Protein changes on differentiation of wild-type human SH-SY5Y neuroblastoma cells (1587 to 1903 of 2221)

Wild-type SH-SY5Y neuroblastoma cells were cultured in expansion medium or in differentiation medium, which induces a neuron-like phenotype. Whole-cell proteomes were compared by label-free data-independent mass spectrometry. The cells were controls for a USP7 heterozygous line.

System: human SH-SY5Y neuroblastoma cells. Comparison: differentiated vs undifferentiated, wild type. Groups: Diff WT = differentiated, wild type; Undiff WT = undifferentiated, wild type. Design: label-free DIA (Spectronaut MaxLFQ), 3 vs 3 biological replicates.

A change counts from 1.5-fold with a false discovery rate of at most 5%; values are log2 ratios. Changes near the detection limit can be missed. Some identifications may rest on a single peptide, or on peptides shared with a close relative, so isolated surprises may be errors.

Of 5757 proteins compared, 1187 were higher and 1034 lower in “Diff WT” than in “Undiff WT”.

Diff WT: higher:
gene name	accession	protein	log2 fold change	consistent replicates
PNPLA8	Q9NP80	Calcium-independent phospholipase A2-gamma	+0.9	3/3
SETD2	Q9BYW2	Histone-lysine N-methyltransferase SETD2	+0.9	3/3
TMEM65	Q6PI78	Transmembrane protein 65	+0.9	3/3
IMPA1	P29218	Inositol monophosphatase 1	+0.9	3/3
EFNB3	Q15768	Ephrin-B3	+0.9	3/3
AIF1L	Q9BQI0	Allograft inflammatory factor 1-like	+0.9	3/3
HIF1AN	Q9NWT6	Hypoxia-inducible factor 1-alpha inhibitor	+0.9	3/3
CIT	O14578	Citron Rho-interacting kinase	+0.9	3/3
C1orf122	Q6ZSJ8	Uncharacterized protein C1orf122	+0.9	3/3
MPG	P29372	DNA-3-methyladenine glycosylase	+0.9	3/3
NR2C2	P49116	Nuclear receptor subfamily 2 group C member 2	+0.9	3/3
GTF2A2	P52657	Transcription initiation factor IIA subunit 2	+0.9	3/3
NMNAT1	Q9HAN9	Nicotinamide/nicotinic acid mononucleotide adenylyltransferase 1	+0.9	3/3
STX8	Q9UNK0	Syntaxin-8	+0.9	3/3
EXOC7	Q9UPT5	Exocyst complex component 7	+0.9	3/3
USP47	Q96K76	Ubiquitin carboxyl-terminal hydrolase 47	+0.9	3/3
PTPN9	P43378	Tyrosine-protein phosphatase non-receptor type 9	+0.9	3/3
RBMS2	Q15434	RNA-binding motif, single-stranded-interacting protein 2	+0.9	3/3
GUK1	Q16774	Guanylate kinase	+0.9	3/3
TMEM9B/TMEM9	Q9NQ34	Transmembrane protein 9B	+0.9	3/3
RHBDD2	Q6NTF9	Rhomboid domain-containing protein 2	+0.9	3/3
C19orf25	Q9UFG5	UPF0449 protein C19orf25	+0.9	3/3
SH3BP5L	Q7L8J4	SH3 domain-binding protein 5-like	+0.9	3/3
TRAF6	Q9Y4K3	TNF receptor-associated factor 6	+0.9	3/3
ANKRD13A	Q8IZ07	Ankyrin repeat domain-containing protein 13A	+0.9	3/3
MED30	Q96HR3	Mediator of RNA polymerase II transcription subunit 30	+0.9	3/3
SLC1A4	P43007	Neutral amino acid transporter A	+0.9	3/3
MAP7D1	Q3KQU3	MAP7 domain-containing protein 1	+0.9	3/3
SLC35A4	L0R6Q1	SLC35A4 upstream open reading frame protein	+0.9	3/3
RETSAT	Q6NUM9	All-trans-retinol 13,14-reductase	+0.9	3/3
NEDD4L	Q96PU5	E3 ubiquitin-protein ligase NEDD4-like	+0.9	3/3
RHOT1	Q8IXI2	Mitochondrial Rho GTPase 1	+0.9	3/3
ARL8B	Q9NVJ2	ADP-ribosylation factor-like protein 8B	+0.9	3/3
PLCH1	Q4KWH8	1-phosphatidylinositol 4,5-bisphosphate phosphodiesterase eta-1	+0.9	3/3
UBE3A	Q05086	Ubiquitin-protein ligase E3A	+0.9	3/3
ADPRS	Q9NX46	ADP-ribosylhydrolase ARH3	+0.9	3/3
TMSB15A/TMSB15B	P0CG34	Thymosin beta-15A	+0.9	3/3
VPS11	Q9H270	Vacuolar protein sorting-associated protein 11 homolog	+0.9	3/3
PCCB	P05166	Propionyl-CoA carboxylase beta chain, mitochondrial	+0.8	3/3
UMAD1	C9J7I0	UBAP1-MVB12-associated (UMA)-domain containing protein 1	+0.8	3/3
SLC38A7	Q9NVC3	Sodium-coupled neutral amino acid transporter 7	+0.8	2/2
PIN1	Q13526	Peptidyl-prolyl cis-trans isomerase NIMA-interacting 1	+0.8	3/3
CAMSAP1	Q5T5Y3	Calmodulin-regulated spectrin-associated protein 1	+0.8	3/3
SMS	P52788	Spermine synthase	+0.8	3/3
RELCH	Q9P260	RAB11-binding protein RELCH	+0.8	3/3
GET1	A0A096LNT6	Isoform of O00258, Guided entry of tail-anchored proteins factor 1	+0.8	3/3
CPSF4	O95639	Cleavage and polyadenylation specificity factor subunit 4	+0.8	3/3
CENPC	Q03188	Centromere protein C	+0.8	3/3
NFIA	Q12857	Nuclear factor 1 A-type	+0.8	3/3
HEXA	P06865	Beta-hexosaminidase subunit alpha	+0.8	3/3
VMA22	Q96NT0	Vacuolar ATPase assembly protein VMA22	+0.8	3/3
UQCRC1	P31930	Cytochrome b-c1 complex subunit 1, mitochondrial	+0.8	3/3
EXOC8	Q8IYI6	Exocyst complex component 8	+0.8	3/3
MED18	Q9BUE0	Mediator of RNA polymerase II transcription subunit 18	+0.8	2/2
CCDC50	Q8IVM0	Coiled-coil domain-containing protein 50	+0.8	3/3
YIPF5	Q969M3	Protein YIPF5	+0.8	3/3
TIA1	P31483	Cytotoxic granule associated RNA binding protein TIA1	+0.8	3/3
FARP1	Q9Y4F1	FERM, ARHGEF and pleckstrin domain-containing protein 1	+0.8	3/3
STK38	Q15208	Serine/threonine-protein kinase 38	+0.8	3/3
CARD19	Q96LW7	Caspase recruitment domain-containing protein 19	+0.8	3/3
NT5C2	P49902	Cytosolic purine 5'-nucleotidase	+0.8	3/3
TMEM192	Q8IY95	Transmembrane protein 192	+0.8	3/3
CCDC167	Q9P0B6	Coiled-coil domain-containing protein 167	+0.8	3/3
ENDOG	Q14249	Endonuclease G, mitochondrial	+0.8	3/3
PPP5C	P53041	Serine/threonine-protein phosphatase 5	+0.8	3/3
PBXIP1	Q96AQ6	Pre-B-cell leukemia transcription factor-interacting protein 1	+0.8	3/3
PNPLA6	Q8IY17	Patatin-like phospholipase domain-containing protein 6	+0.8	3/3
NBAS	A2RRP1	NBAS subunit of NRZ tethering complex	+0.8	3/3
PIP4K2C	Q8TBX8	Phosphatidylinositol 5-phosphate 4-kinase type-2 gamma	+0.8	3/3
MRPS34	P82930	Small ribosomal subunit protein mS34	+0.8	3/3
EDC4	Q6P2E9	Enhancer of mRNA-decapping protein 4	+0.8	3/3
CORO7	P57737	Coronin-7	+0.8	3/3
ACAD8	Q9UKU7	Isobutyryl-CoA dehydrogenase, mitochondrial	+0.8	3/3
EXOC6	Q8TAG9	Exocyst complex component 6	+0.8	3/3
LGALS3BP	Q08380	Galectin-3-binding protein	+0.8	3/3
TERF2	Q15554	Telomeric repeat-binding factor 2	+0.8	3/3
INTS12	Q96CB8	Integrator complex subunit 12	+0.8	3/3
CKMT1A	P12532	Creatine kinase U-type, mitochondrial	+0.8	3/3
TLK2	Q86UE8	Serine/threonine-protein kinase tousled-like 2	+0.8	3/3
ATE1	O95260	Arginyl-tRNA--protein transferase 1	+0.8	3/3
ISCA2	Q86U28	Iron-sulfur cluster assembly 2 homolog, mitochondrial	+0.8	3/3
SLC25A20	O43772	Mitochondrial carnitine/acylcarnitine carrier protein	+0.8	3/3
KGD4	P82909	Alpha-ketoglutarate dehydrogenase component 4	+0.8	3/3
HSPA2	P54652	Heat shock-related 70 kDa protein 2	+0.8	3/3
ABL2	P42684	Tyrosine-protein kinase ABL2	+0.8	3/3
PLEKHA5	Q9HAU0	Pleckstrin homology domain-containing family A member 5	+0.8	3/3
MOSPD2	Q8NHP6	Motile sperm domain-containing protein 2	+0.8	3/3
CRAT	P43155	Carnitine O-acetyltransferase	+0.8	3/3
MFN2	O95140	Mitofusin-2	+0.8	3/3
SSBP3	Q9BWW4	Single-stranded DNA-binding protein 3	+0.8	3/3
YIPF3	Q9GZM5	Protein YIPF3	+0.8	3/3
CCNY	Q8ND76	Cyclin-Y	+0.8	3/3
COX7A2L	O14548	Cytochrome c oxidase subunit 7A2-like, mitochondrial	+0.8	3/3
FAM171A2	A8MVW0	Protein FAM171A2	+0.8	3/3
NAPG	Q99747	Gamma-soluble NSF attachment protein	+0.8	3/3
CEP41	Q9BYV8	Centrosomal protein of 41 kDa	+0.8	3/3
YBX2	Q9Y2T7	Y-box-binding protein 2	+0.8	3/3
AKAP17A	Q02040	A-kinase anchor protein 17A	+0.8	3/3
APOO	Q9BUR5	MICOS complex subunit MIC26	+0.8	3/3
CYBC1	Q9BQA9	Cytochrome b-245 chaperone 1	+0.8	3/3
PSMA7	O14818	Proteasome subunit alpha type-7	+0.8	3/3
TDRKH	Q9Y2W6	Tudor and KH domain-containing protein	+0.8	3/3
MAD2L2	Q9UI95	Mitotic spindle assembly checkpoint protein MAD2B	+0.8	3/3
AKAP8L	Q9ULX6	A-kinase anchor protein 8-like	+0.8	3/3
IFT27	Q9BW83	Intraflagellar transport protein 27 homolog	+0.8	3/3
ARMCX1	Q9P291	Armadillo repeat-containing X-linked protein 1	+0.8	3/3
DPYSL2	A0A1C7CYX9	Isoform of Q16555, Dihydropyrimidinase-related protein 2	+0.8	3/3
TAF5L	O75529	TAF5-like RNA polymerase II p300/CBP-associated factor-associated factor 65 kDa subunit 5L	+0.8	3/3
IFT88	Q13099	Intraflagellar transport protein 88 homolog	+0.8	3/3
NELFE	P18615	Negative elongation factor E	+0.8	3/3
VTI1B	Q9UEU0	Vesicle transport through interaction with t-SNAREs homolog 1B	+0.8	3/3
MTIF2	P46199	Translation initiation factor IF-2, mitochondrial	+0.8	3/3
MYO18A	Q92614	Unconventional myosin-XVIIIa	+0.8	3/3
DNAJC19	Q96DA6	Mitochondrial import inner membrane translocase subunit TIM14	+0.8	3/3
MAP1S	Q66K74	Microtubule-associated protein 1S	+0.8	3/3
KLC1	Q07866	Kinesin light chain 1	+0.8	3/3
MARCKSL1	P49006	MARCKS-related protein	+0.8	3/3
PSAP	P07602	Prosaposin	+0.8	3/3
NENF	Q9UMX5	Neudesin	+0.8	3/3
UBE4A	Q14139	Ubiquitin conjugation factor E4 A	+0.8	3/3
GSTZ1	O43708	Maleylacetoacetate isomerase	+0.8	3/3
WDR37	Q9Y2I8	WD repeat-containing protein 37	+0.8	3/3
SNRNP27	Q8WVK2	U4/U6.U5 small nuclear ribonucleoprotein 27 kDa protein	+0.8	3/3
EFS	O43281	Embryonal Fyn-associated substrate	+0.8	3/3
BICD1	Q96G01	Protein bicaudal D homolog 1	+0.8	3/3
UBXN4	Q92575	UBX domain-containing protein 4	+0.8	3/3
TSC2	P49815	Tuberin	+0.8	3/3
CPOX	P36551	Oxygen-dependent coproporphyrinogen-III oxidase, mitochondrial	+0.8	3/3
MYO6	Q9UM54	Unconventional myosin-VI	+0.8	3/3
CLIP1	P30622	CAP-Gly domain-containing linker protein 1	+0.8	3/3
METTL14	Q9HCE5	N(6)-adenosine-methyltransferase non-catalytic subunit METTL14	+0.8	3/3
RNF123	Q5XPI4	E3 ubiquitin-protein ligase RNF123	+0.8	3/3
CENPV	Q7Z7K6	Centromere protein V	+0.8	3/3
IPO13	O94829	Importin-13	+0.8	3/3
PLEKHM2	Q8IWE5	Pleckstrin homology domain-containing family M member 2	+0.8	3/3
PCYOX1L	Q8NBM8	Prenylcysteine oxidase 1-like	+0.8	3/3
MTCH1	A0A8Q3SHP9	Isoform of Q9NZJ7, Mitochondrial carrier homolog 1	+0.8	3/3
SVIP	Q8NHG7	Small VCP/p97-interacting protein	+0.8	3/3
HAGH	Q16775	Hydroxyacylglutathione hydrolase, mitochondrial	+0.8	3/3
TES	Q9UGI8	Testin	+0.8	3/3
PREPL	Q4J6C6	Prolyl endopeptidase-like	+0.8	3/3
RABGAP1	Q9Y3P9	Rab GTPase-activating protein 1	+0.8	3/3
RABEP2	Q9H5N1	Rab GTPase-binding effector protein 2	+0.8	3/3
MAVS	Q7Z434	Mitochondrial antiviral-signaling protein	+0.8	3/3
UBB	B4DV12	Isoform of P0CG47, Polyubiquitin-B	+0.8	3/3
PEX19	P40855	Peroxisomal biogenesis factor 19	+0.8	3/3
ERAP1	Q9NZ08	Endoplasmic reticulum aminopeptidase 1	+0.8	3/3
ELP6	Q0PNE2	Elongator complex protein 6	+0.8	2/2
SORT1	Q99523	Sortilin	+0.8	3/3
NIPSNAP3B	Q9BS92	Protein NipSnap homolog 3B	+0.8	3/3
HEBP1	Q9NRV9	Heme-binding protein 1	+0.8	3/3
SLC25A10	Q9UBX3	Mitochondrial dicarboxylate carrier	+0.8	3/3
ANKHD1	Q8IWZ3	Ankyrin repeat and KH domain-containing protein 1	+0.8	3/3
YIPF6	Q96EC8	Protein YIPF6	+0.8	2/2
GNS	P15586	N-acetylglucosamine-6-sulfatase	+0.8	3/3
SCFD2	Q8WU76	Sec1 family domain-containing protein 2	+0.7	3/3
SNX15	Q9NRS6	Sorting nexin-15	+0.7	3/3
CHN1	P15882	N-chimaerin	+0.7	3/3

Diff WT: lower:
gene name	accession	protein	log2 fold change	consistent replicates
WDFY1	Q8IWB7	WD repeat and FYVE domain-containing protein 1	-0.8	3/3
HMBS	P08397	Porphobilinogen deaminase	-0.8	3/3
THOC6	Q86W42	THO complex subunit 6	-0.8	3/3
RPS4X	P62701	Small ribosomal subunit protein eS4, X isoform	-0.8	3/3
IDE	P14735	Insulin-degrading enzyme	-0.8	3/3
TENM4	Q6N022	Teneurin-4	-0.8	3/3
ATP11C	Q8NB49	Phospholipid-transporting ATPase IG	-0.8	3/3
DIS3	Q9Y2L1	Exosome complex exonuclease RRP44	-0.8	3/3
UBE3C	Q15386	Ubiquitin-protein ligase E3C	-0.8	3/3
RUVBL1	Q9Y265	RuvB-like 1	-0.8	3/3
RPAP3	Q9H6T3	RNA polymerase II-associated protein 3	-0.8	3/3
TBC1D15	Q8TC07	TBC1 domain family member 15	-0.8	3/3
TCP1	P17987	T-complex protein 1 subunit alpha	-0.8	3/3
IKBIP	Q70UQ0	Inhibitor of nuclear factor kappa-B kinase-interacting protein	-0.8	3/3
ALDH18A1	P54886	Delta-1-pyrroline-5-carboxylate synthase	-0.8	3/3
UMPS	P11172	Uridine 5'-monophosphate synthase	-0.8	3/3
KRI1	Q8N9T8	Protein KRI1 homolog	-0.8	3/3
NDUFB5	O43674	NADH dehydrogenase [ubiquinone] 1 beta subcomplex subunit 5, mitochondrial	-0.8	3/3
PRPSAP1	Q14558	Phosphoribosyl pyrophosphate synthase-associated protein 1	-0.8	3/3
TPP2	P29144	Tripeptidyl-peptidase 2	-0.8	3/3
SBDS	Q9Y3A5	Ribosome maturation protein SBDS	-0.8	3/3
JAGN1	Q8N5M9	Protein jagunal homolog 1	-0.8	3/3
RPS6	P62753	Small ribosomal subunit protein eS6	-0.8	3/3
CENPF	P49454	Centromere protein F	-0.8	3/3
PTBP1	A0A0U1RRM4	Isoform of P26599, Polypyrimidine tract-binding protein 1	-0.8	3/3
ECHDC1	Q9NTX5	Ethylmalonyl-CoA decarboxylase	-0.8	3/3
EIF3L	Q9Y262	Eukaryotic translation initiation factor 3 subunit L	-0.8	3/3
RACK1	P63244	Small ribosomal subunit protein RACK1	-0.8	3/3
PDCL3	Q9H2J4	Phosducin-like protein 3	-0.8	3/3
ALDOA	P04075	Fructose-bisphosphate aldolase A	-0.8	3/3
ABCF1	Q8NE71	ATP-binding cassette sub-family F member 1	-0.8	3/3
RPLP0	P05388	Large ribosomal subunit protein uL10	-0.8	3/3
DDX24	Q9GZR7	ATP-dependent RNA helicase DDX24	-0.8	3/3
RPL26L1	Q9UNX3	Ribosomal protein uL24-like	-0.8	3/3
DUS3L	Q96G46	tRNA-dihydrouridine(47) synthase [NAD(P)(+)]-like	-0.8	3/3
RPL27	P61353	Large ribosomal subunit protein eL27	-0.8	3/3
CAPN2	P17655	Calpain-2 catalytic subunit	-0.8	3/3
RPL7L1	Q6DKI1	Ribosomal protein uL30-like	-0.8	3/3
RPS11	P62280	Small ribosomal subunit protein uS17	-0.8	3/3
LCMT2	O60294	tRNA wybutosine-synthesizing protein 4	-0.8	2/2
DNPH1	O43598	5-hydroxymethyl-dUMP N-hydrolase	-0.8	3/3
XXYLT1	Q8NBI6	Xyloside xylosyltransferase 1	-0.8	3/3
IPO11	Q9UI26	Importin-11	-0.8	3/3
DPH2	Q9BQC3	2-(3-amino-3-carboxypropyl)histidine synthase subunit 2	-0.8	3/3
METTL1	Q9UBP6	tRNA (guanine-N(7)-)-methyltransferase	-0.8	3/3
DOCK11	Q5JSL3	Dedicator of cytokinesis protein 11	-0.8	3/3
MCM4	P33991	DNA replication licensing factor MCM4	-0.8	3/3
MCM5	P33992	DNA replication licensing factor MCM5	-0.8	3/3
PPP1CA	P62136	Serine/threonine-protein phosphatase PP1-alpha catalytic subunit	-0.8	3/3
EIF3D	O15371	Eukaryotic translation initiation factor 3 subunit D	-0.8	3/3
ATP5MJ	P56378	ATP synthase F(0) complex subunit j, mitochondrial	-0.8	3/3
SERBP1	Q8NC51	SERPINE1 mRNA-binding protein 1	-0.8	3/3
EIF2B2	P49770	Translation initiation factor eIF2B subunit beta	-0.8	3/3
TMEM106B	Q9NUM4	Transmembrane protein 106B	-0.8	3/3
GIGYF2	Q6Y7W6	GRB10-interacting GYF protein 2	-0.8	3/3
RPS15A	P62244	Small ribosomal subunit protein uS8	-0.8	3/3
EIF3B	P55884	Eukaryotic translation initiation factor 3 subunit B	-0.8	3/3
DHRS7B	Q6IAN0	Dehydrogenase/reductase SDR family member 7B	-0.8	3/3
RARS1	P54136	Arginine--tRNA ligase, cytoplasmic	-0.8	3/3
AGPS	O00116	Alkyldihydroxyacetonephosphate synthase, peroxisomal	-0.8	3/3
AURKB	Q96GD4	Aurora kinase B	-0.8	3/3
TYMS	P04818	Thymidylate synthase	-0.8	3/3
PLCB3	Q01970	1-phosphatidylinositol 4,5-bisphosphate phosphodiesterase beta-3	-0.8	3/3
IFT25	Q9Y547	Intraflagellar transport protein 25 homolog	-0.8	3/3
UBE2G1	P62253	Ubiquitin-conjugating enzyme E2 G1	-0.8	3/3
DERA	Q9Y315	Deoxyribose-phosphate aldolase	-0.8	3/3
ERI1	Q8IV48	3'-5' exoribonuclease 1	-0.7	3/3
BCKDHB	P21953	2-oxoisovalerate dehydrogenase subunit beta, mitochondrial	-0.7	3/3
ARL1	P40616	ADP-ribosylation factor-like protein 1	-0.7	3/3
ASF1A	Q9Y294	Histone chaperone ASF1A	-0.7	3/3
RPL28	P46779	Large ribosomal subunit protein eL28	-0.7	3/3
LPCAT1	Q8NF37	Lysophosphatidylcholine acyltransferase 1	-0.7	3/3
GCN1	Q92616	Stalled ribosome sensor GCN1	-0.7	3/3
CAST	P20810	Calpastatin	-0.7	3/3
RPS20	P60866	Small ribosomal subunit protein uS10	-0.7	3/3
TFB1M	Q8WVM0	Dimethyladenosine transferase 1, mitochondrial	-0.7	3/3
CCT5	P48643	T-complex protein 1 subunit epsilon	-0.7	3/3
MRPS24	Q96EL2	Small ribosomal subunit protein uS3m	-0.7	3/3
MCM3	P25205	DNA replication licensing factor MCM3	-0.7	3/3
IGF2R	P11717	Cation-independent mannose-6-phosphate receptor	-0.7	3/3
TIPIN	Q9BVW5	TIMELESS-interacting protein	-0.7	3/3
SEH1L	Q96EE3	Nucleoporin SEH1	-0.7	3/3
DOCK1	Q14185	Dedicator of cytokinesis protein 1	-0.7	3/3
CCT2	P78371	T-complex protein 1 subunit beta	-0.7	3/3
MTA3	Q9BTC8	Metastasis-associated protein MTA3	-0.7	3/3
POGLUT3	Q7Z4H8	Protein O-glucosyltransferase 3	-0.7	3/3
TUBGCP4	Q9UGJ1	Gamma-tubulin complex component 4	-0.7	3/3
EIF2D	P41214	Eukaryotic translation initiation factor 2D	-0.7	3/3
KNOP1	Q1ED39	Lysine-rich nucleolar protein 1	-0.7	3/3
TOP2A	P11388	DNA topoisomerase 2-alpha	-0.7	3/3
APH1A	Q5TB21	Isoform of Q96BI3, Gamma-secretase subunit APH-1	-0.7	3/3
MBOAT7	Q96N66	Membrane-bound acylglycerophosphatidylinositol O-acyltransferase MBOAT7	-0.7	3/3
LUZP1	Q86V48	Leucine zipper protein 1	-0.7	3/3
COPS6	Q7L5N1	COP9 signalosome complex subunit 6	-0.7	3/3
NIBAN2	Q96TA1	Protein Niban 2	-0.7	3/3
EIF4E2	O60573	Eukaryotic translation initiation factor 4E type 2	-0.7	3/3
EEF1A1	A0A7I2V659	Isoform of P68104, Elongation factor 1-alpha	-0.7	3/3
GPKOW	Q92917	G-patch domain and KOW motifs-containing protein	-0.7	3/3
CNTNAP1	P78357	Contactin-associated protein 1	-0.7	3/3
NAT10	Q9H0A0	RNA cytidine acetyltransferase	-0.7	3/3
RABGGTA	Q92696	Geranylgeranyl transferase type-2 subunit alpha	-0.7	3/3
CRTAP	O75718	Cartilage-associated protein	-0.7	3/3
NUDC	Q9Y266	Nuclear migration protein nudC	-0.7	3/3
WDR1	O75083	WD repeat-containing protein 1	-0.7	3/3
EIF4EBP1	Q13541	Eukaryotic translation initiation factor 4E-binding protein 1	-0.7	3/3
RPRD1A	Q96P16	Regulation of nuclear pre-mRNA domain-containing protein 1A	-0.7	3/3
RPL21	P46778	Large ribosomal subunit protein eL21	-0.7	3/3
PSMD12	O00232	26S proteasome non-ATPase regulatory subunit 12	-0.7	3/3
DDX31	Q9H8H2	ATP-dependent DNA helicase DDX31	-0.7	3/3
CCT3	P49368	T-complex protein 1 subunit gamma	-0.7	3/3
RPL3	P39023	Large ribosomal subunit protein uL3	-0.7	3/3
USP13	Q92995	Ubiquitin carboxyl-terminal hydrolase 13	-0.7	3/3
CHML	P26374	Rab proteins geranylgeranyltransferase component A 2	-0.7	3/3
POTEF	A5A3E0	POTE ankyrin domain family member F	-0.7	2/2
RPL13A	P40429	Large ribosomal subunit protein uL13	-0.7	3/3
RABGGTB	P53611	Geranylgeranyl transferase type-2 subunit beta	-0.7	3/3
RPL23	P62829	Large ribosomal subunit protein uL14	-0.7	3/3
TRIP10	Q15642	Cdc42-interacting protein 4	-0.7	3/3
RPS8	P62241	Small ribosomal subunit protein eS8	-0.7	3/3
KIN	O60870	DNA/RNA-binding protein KIN17	-0.7	3/3
FAR1	Q8WVX9	Fatty acyl-CoA reductase 1	-0.7	3/3
EIF2S1	P05198	Eukaryotic translation initiation factor 2 subunit 1	-0.7	3/3
FEN1	P39748	Flap endonuclease 1	-0.7	3/3
RFC2	P35250	Replication factor C subunit 2	-0.7	3/3
SCARF2	Q96GP6	Scavenger receptor class F member 2	-0.7	3/3
FKBP1B	P68106	Peptidyl-prolyl cis-trans isomerase FKBP1B	-0.7	3/3
CCDC134	Q9H6E4	Coiled-coil domain-containing protein 134	-0.7	3/3
RPL23A	P62750	Large ribosomal subunit protein uL23	-0.7	3/3
WRAP53	Q9BUR4	Telomerase Cajal body protein 1	-0.7	3/3
ADSS2	P30520	Adenylosuccinate synthetase isozyme 2	-0.7	3/3
SLC25A15	Q9Y619	Mitochondrial ornithine transporter 1	-0.7	3/3
HSP90AB2P	Q58FF8	Putative heat shock protein HSP 90-beta 2	-0.7	3/3
MOCS3	O95396	Adenylyltransferase and sulfurtransferase MOCS3	-0.7	3/3
CERT1	Q9Y5P4	Ceramide transfer protein	-0.7	3/3
DHX40	Q8IX18	Probable ATP-dependent RNA helicase DHX40	-0.7	3/3
NEDD4	P46934	E3 ubiquitin-protein ligase NEDD4	-0.7	3/3
RFC1	P35251	Replication factor C subunit 1	-0.7	3/3
DYNC2H1	Q8NCM8	Cytoplasmic dynein 2 heavy chain 1	-0.7	3/3
ATG7	O95352	Ubiquitin-like modifier-activating enzyme ATG7	-0.7	3/3
RPS13	P62277	Small ribosomal subunit protein uS15	-0.7	3/3
WDR4	P57081	tRNA (guanine-N(7)-)-methyltransferase non-catalytic subunit WDR4	-0.7	3/3
NME4	O00746	Nucleoside diphosphate kinase, mitochondrial	-0.7	3/3
TXNDC12	O95881	Thioredoxin domain-containing protein 12	-0.7	3/3
CCNA2	P20248	Cyclin-A2	-0.7	3/3
NME7	Q9Y5B8	Nucleoside diphosphate kinase homolog 7	-0.7	3/3
ARL6IP6	Q8N6S5	ADP-ribosylation factor-like protein 6-interacting protein 6	-0.7	2/2
EPRS1	P07814	Bifunctional glutamate/proline--tRNA ligase	-0.7	3/3
POLD2	P49005	DNA polymerase delta subunit 2	-0.7	3/3
HDHD2	Q9H0R4	Haloacid dehalogenase-like hydrolase domain-containing protein 2	-0.7	3/3
RPL5	P46777	Large ribosomal subunit protein uL18	-0.7	3/3
CELF1	Q92879	CUGBP Elav-like family member 1	-0.7	3/3
RRS1	Q15050	Ribosome biogenesis regulatory protein homolog	-0.7	3/3
ASCC1	Q8N9N2	Activating signal cointegrator 1 complex subunit 1	-0.7	3/3
SLC30A7	Q8NEW0	Zinc transporter 7	-0.7	3/3
GMPS	P49915	GMP synthase [glutamine-hydrolyzing]	-0.7	3/3
PSMG4	Q5JS54	Proteasome assembly chaperone 4	-0.7	3/3
ELOA	Q14241	Elongin-A	-0.7	3/3
SSR3	Q9UNL2	Translocon-associated protein subunit gamma	-0.7	3/3
WDR77	Q9BQA1	Methylosome protein WDR77	-0.7	3/3